**Toxoplasma gondii TGGT1_260600 (Pumilio-family RNA binding repeat-containing protein)**

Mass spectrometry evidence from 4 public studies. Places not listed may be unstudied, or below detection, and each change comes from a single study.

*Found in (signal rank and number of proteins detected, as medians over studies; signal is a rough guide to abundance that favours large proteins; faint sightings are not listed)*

tachyzoites  rank 930 of 4400 (3 studies, 520 to 1000)
cultured cells  rank 820 of 2600 (1 study)

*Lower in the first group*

iron depletion (deferoxamine) vs control, in Toxoplasma gondii GT1 tachyzoites purified from infected human foreskin fibroblast cultures: 3× (n=3)